GLN1-3 – Glutamine synthetase cytosolic isozyme 1-3, Oryza sativa

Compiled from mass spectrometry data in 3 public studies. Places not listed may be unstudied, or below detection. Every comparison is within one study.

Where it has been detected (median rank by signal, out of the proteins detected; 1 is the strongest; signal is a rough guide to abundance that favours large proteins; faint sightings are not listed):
  seed	#250 of 6000 (1 study)
  cultured cells	#1300 of 1900 (1 study)

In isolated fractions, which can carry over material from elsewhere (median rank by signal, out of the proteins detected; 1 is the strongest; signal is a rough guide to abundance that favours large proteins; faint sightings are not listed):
  mature grain, starch granules	#270 of 1200 (1 study)

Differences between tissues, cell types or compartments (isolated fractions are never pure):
  Oryza sativa; seed vs leaf: 2.1x higher (n=3)